# Danio rerio ankhd1, Ankyrin repeat and KH domain-containing 1

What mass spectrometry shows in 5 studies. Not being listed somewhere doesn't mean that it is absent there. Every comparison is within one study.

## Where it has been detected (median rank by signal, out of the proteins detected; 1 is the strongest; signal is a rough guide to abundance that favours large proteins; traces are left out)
* embryo: no. 2600 of 5700 (2 studies, 2200 to 3000)
* sperm: no. 2400 of 4700 (1 study)
* larval trunk: no. 3000 of 6800 (1 study)
* PAC2 cells: no. 3700 of 6400 (1 study)